mreB Cell shape-determining protein MreB in Akkermansia muciniphila

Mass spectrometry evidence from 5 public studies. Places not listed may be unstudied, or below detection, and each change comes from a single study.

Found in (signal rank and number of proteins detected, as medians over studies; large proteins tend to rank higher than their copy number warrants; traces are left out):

- cultured cells | #320 of 1400 (3 studies, 270 to 450)
- feces (Mus musculus with Bacteroides caecimuris with Akkermansia muciniphila) | #2000 of 3900 (1 study)

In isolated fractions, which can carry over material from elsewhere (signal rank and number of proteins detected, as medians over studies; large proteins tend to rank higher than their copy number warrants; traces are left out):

- cultured cells, extracellular vesicles | #140 of 1200 (1 study)

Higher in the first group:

- feces of gnotobiotic mice colonized with Bacteroides caecimuris; added Akkermansia muciniphila vs Bacteroides caecimuris alone, in control mice: quantified only in wild type, +Akkermansia (n=6)
- feces of gnotobiotic mice colonized with Bacteroides caecimuris; added Akkermansia muciniphila vs Bacteroides caecimuris alone, in Hsp60-deleted mice: quantified only in Hsp60 deletion, +Akkermansia (n=6)

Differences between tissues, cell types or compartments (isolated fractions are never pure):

- secreted fractions of Akkermansia muciniphila culture medium; extracellular vesicles vs EV-free supernatant: 7.5-fold higher (n=3)